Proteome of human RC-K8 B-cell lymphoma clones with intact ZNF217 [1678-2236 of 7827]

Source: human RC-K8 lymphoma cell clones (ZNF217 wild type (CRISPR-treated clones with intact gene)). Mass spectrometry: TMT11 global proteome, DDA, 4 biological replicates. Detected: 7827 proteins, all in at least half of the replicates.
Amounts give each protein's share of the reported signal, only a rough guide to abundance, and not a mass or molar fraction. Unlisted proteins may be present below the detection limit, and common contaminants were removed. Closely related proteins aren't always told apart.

symbol	amount (ppm)
ORC3	170
KIF3A	170
CFDP1	170
KIF22	170
MAP7D3	170
PHPT1	170
HAT1	170
PREX1	170
BAX	170
DDX51	170
NDUFA10	170
EIF3I	170
SP110	170
CLYBL	170
LEMD3	170
ALDH5A1	170
CLPB	170
NUP188	170
FKBP15	170
EXOC7	170
COPE	170
CPNE3	170
DRG1	170
RELCH	170
ACAD9	170
PPP6R2	170
SMU1	170
ALDH4A1	170
DOCK7	170
ACP1	170
CWC22	170
GRPEL1	170
MARCKS	170
GLYR1	170
UBE2V2	170
AIMP2	170
RBM12B	170
MAP2K2	170
KDM1A	170
CBX4	170
CAPN7	170
MACO1	170
POGZ	170
ADGRE5	170
DNTTIP2	170
CDC27	170
RPS21	170
RBM4	170
MRPS7	170
NOC2L	170
GNPDA1	170
SEC22B	170
CPSF6	170
HYPK	170
GSTK1	170
NDUFS3	170
PPP1R9B	170
COPS3	170
RNF114	170
PELP1	170
GTF3C4	170
FLAD1	170
PRKAA1	170
PRPS1	170
PDE12	170
SAP30BP	170
SMARCAD1	170
SRSF11	170
RAPGEF1	170
ARFGAP1	170
ZMYM4	170
CHMP4A	170
RPS6KA1	170
ARL8B	170
POM121C	170
UBA3	170
CNPY2	170
PAIP1	170
CLIC2	170
DICER1	170
ERCC5	170
ABHD10	170
ABCF3	170
SELENOF	170
RUFY1	170
DIAPH3	170
FAF2	170
RBBP7	170
TOPBP1	170
EWSR1	170
PPP4R2	170
IDH1	170
CCDC25	170
RABGAP1	170
KIAA1217	170
RRP7A	170
PMM2	170
CNOT3	170
EHBP1L1	170
SETD1A	170
PPFIBP2	170
FAM91A1	170
HOOK1	170
CHMP7	170
NAA25	170
NAA50	170
CEP250	170
CDKN2AIP	170
PPIL4	170
THYN1	170
IRAK4	170
PSMD4	170
WASHC5	160
COX5B	160
PML	160
FAHD2A	160
DFFA	160
PI4KA	160
AHCYL1	160
CRNKL1	160
PTCD3	160
CKAP2L	160
ENO3	160
SRSF3	160
ARID4B	160
CHD6	160
DHX16	160
OSTF1	160
MYG1	160
TDRD7	160
PHF14	160
USP34	160
BAG2	160
GPALPP1	160
RABL6	160
RRP9	160
GABPA	160
LARP4B	160
CHUK	160
NUP88	160
ARFGAP2	160
CCDC22	160
ZNF207	160
ANP32A	160
CSRP1	160
BCKDHA	160
MRPL41	160
HAUS6	160
USP11	160
MAP4K1	160
USP16	160
ABRAXAS2	160
HNRNPA0	160
DUT	160
SBF1	160
RB1CC1	160
XRCC1	160
FIP1L1	160
ACTR2	160
FANCI	160
TBL2	160
AKR1B1	160
SEC23A	160
CISD1	160
PANK4	160
NSFL1C	160
CBX1	160
SRGAP2	160
GALK1	160
SLU7	160
CRLF3	160
ZC3H7B	160
WDR43	160
ALMS1	160
PRDX4	160
APEH	160
SNAP29	160
USP36	160
MET	160
SH3BP1	160
HDHD5	160
ABI1	160
AKAP8L	160
CDC40	160
COPS5	160
ALG5	160
LTN1	160
SRM	160
PSME1	160
DNAJC10	160
PPIE	160
RFX5	160
OSBPL3	160
NUTF2	160
INTS6	160
CASP6	160
PPP1R8	160
HGS	160
MNAT1	160
WASHC4	160
RBM5	160
LASP1	160
LSM14B	160
TAF7	160
PSME4	160
RAB14	160
CWF19L2	160
RPS5	160
PSMD5	160
RPLP2	160
PDXDC1	160
KDM5A	160
NAA10	160
PLRG1	160
TAF6	160
CEP290	160
HLA-C	160
PSMD7	160
CPSF4	160
MEPCE	160
CERT1	160
TRAF1	160
RBM42	160
WTAP	160
CTDP1	160
TOR1AIP1	160
BUB3	160
MRPL40	160
FCHSD2	160
CMAS	160
DMAP1	160
TNIK	160
RPL11	160
PRIM1	160
GMEB2	160
EXOC4	160
GAR1	160
HLA-DRB1	160
SNX2	160
PNP	160
ZC3H13	160
PMS1	160
OS9	160
AURKA	160
CABIN1	160
RFC3	160
STMN1	160
TBC1D15	160
MAPK1	160
NAXE	160
ME1	150
RPS24	150
WDR81	150
GTSE1	150
SMARCA2	150
KIF3B	150
STXBP3	150
FERMT2	150
C9orf78	150
BZW2	150
METAP1	150
GRWD1	150
LSM4	150
U2AF1	150
HNRNPH2	150
ALDOC	150
LRSAM1	150
CCDC86	150
FKBP11	150
RCL1	150
RCN2	150
GYS1	150
TRIP4	150
ATP5IF1	150
WBP4	150
SURF6	150
CISD2	150
DHTKD1	150
SLAMF7	150
SPECC1L	150
ATR	150
UBR1	150
MECP2	150
H1-2	150
IGBP1	150
AFG2B	150
RABEP2	150
NOL9	150
BIRC2	150
CHD3	150
RRP1	150
EFHD2	150
GOLM1	150
DEF6	150
ANAPC1	150
DUS1L	150
ERC1	150
USP4	150
PPP2R5D	150
NOM1	150
PTCD1	150
IQGAP2	150
RHOG	150
AKAP1	150
DIP2B	150
C1orf52	150
FLOT1	150
NCOA7	150
NAE1	150
UCHL3	150
AKAP8	150
HECTD3	150
JMJD1C	150
ZNF800	150
RBM17	150
SRPRB	150
TDRKH	150
SMNDC1	150
TPD52	150
NIPSNAP1	150
NR3C1	150
DCTN4	150
SAP18	150
CAPZA2	150
RBBP5	150
DDI2	150
DPYD	150
CACTIN	150
SRSF5	150
HIBCH	150
SNRNP27	150
RECQL5	150
MAP7	150
FXR2	150
ANAPC7	150
GLO1	150
ATP6V0A1	150
ANKRD17	150
RIPOR1	150
UTRN	150
NKTR	150
TUBGCP3	150
GPD1L	150
SOD2	150
MRPL58	150
GLE1	150
TRAFD1	150
CDCA8	150
SFXN1	150
ATP5F1C	150
SRSF2	150
ITCH	150
IRF2BP2	150
MRTO4	150
PAWR	150
PDLIM5	150
MED1	150
SPECC1	150
PSMF1	150
MALT1	150
NOL10	150
AGPS	150
HEATR3	150
FBXO38	150
PPIL2	150
RAI1	150
TRIR	150
DIS3L2	150
SLC25A19	150
MIS18BP1	150
ATP5PF	150
OSGEP	150
RPS26/RPS26P11	150
DENR	150
ISY1	150
GTF2E1	150
ABCD3	150
DNPEP	150
CASP8	150
LSM14A	150
MPI	150
RPS16	150
RPS18	150
COG7	150
NSRP1	150
MYCBP	150
TRIP10	150
EXOC2	150
CCDC43	150
SUCLG1	150
ELMO2	150
MTO1	150
CWC27	140
SDF2L1	140
NAA35	140
ERCC2	140
SELENOH	140
GCC1	140
NAPRT	140
NUFIP2	140
PIK3R4	140
TSFM	140
RHOT2	140
THOC3	140
SNRPC	140
WIZ	140
UBE2T	140
CTSD	140
NSD1	140
INTS14	140
RPUSD2	140
OPLAH	140
ZNF281	140
BCAS1	140
MTMR12	140
EMSY	140
HLA-DQA1	140
SYNE1	140
DUS2	140
GTSF1	140
VAV1	140
SRPK2	140
SLC25A13	140
RABEPK	140
AP2A2	140
PPIP5K2	140
ITPKB	140
NDUFV3	140
MYO1D	140
ARPC2	140
RPL31	140
UBE2N	140
PAPOLA	140
RAP1A	140
KPNA6	140
EXOC1	140
B4DLN1	140
PPME1	140
TRIM33	140
RPL38	140
NGLY1	140
UBN1	140
MAPRE2	140
NSUN5	140
MCCC1	140
CSNK2A1/CSNK2A3	140
RPL36A	140
ORC2	140
CCNT1	140
GNPNAT1	140
DDX39A	140
VPS16	140
CCDC88C	140
NEDD8-MDP1	140
MYL6B	140
FLOT2	140
ERLIN2	140
SPTB	140
BRCA1	140
ARID1B	140
PSMA3	140
PCCA	140
PGAM5	140
MAPK13	140
MBD1	140
ST14	140
SRSF4	140
NEPRO	140
RPAP1	140
RRP36	140
COX17	140
TANC1	140
RAB21	140
ADAM10	140
RNGTT	140
SH3BGRL	140
PRKRA	140
UROD	140
IKZF3	140
COX4I1	140
PRORP	140
DDX47	140
COMMD9	140
NCKAP1	140
SMARCD2	140
GSK3B	140
COA7	140
TBC1D5	140
TXNDC9	140
CUL2	140
CAAP1	140
ETFDH	140
NOA1	140
PRMT3	140
DDX20	140
CD2BP2	140
TASOR2	140
PM20D2	140
PPP1R21	140
N4BP1	140
THEMIS2	140
SKA3	140
PEPD	140
IRF2BP1	140
RPRD1B	140
MVK	140
STAT2	140
CIRBP	140
TRUB1	140
MOGS	140
LUC7L3	140
ISG20L2	140
PSMA5	140
PEX5	140
AP2M1	140
TMSB10	140
LANCL2	140
SFSWAP	140
KAT6A	140
CARS2	140
KIDINS220	140
THOC5	140
NOP53	140
IQSEC1	140
SPAST	140
MORF4L1	140
TRAPPC8	140
ELOC	140
UBXN4	140
PDCD6	140
RNPS1	140
MIDEAS	140
HDDC2	140
SMAP	140
GNA13	140
MIPEP	140
PDLIM1	140
KHDRBS3	130
VAC14	130
DGKA	130
ALAS1	130
PNKP	130
CCDC93	130
PI4K2A	130
SNRNP40	130
PPP3R1	130
MAP2K3	130
DPP9	130
IDI1	130
TBL3	130
OXSR1	130
UBE2M	130
MAVS	130
TRMT5	130
GINS3	130
BRD1	130
ADPRS	130
TMEM214	130
YJU2	130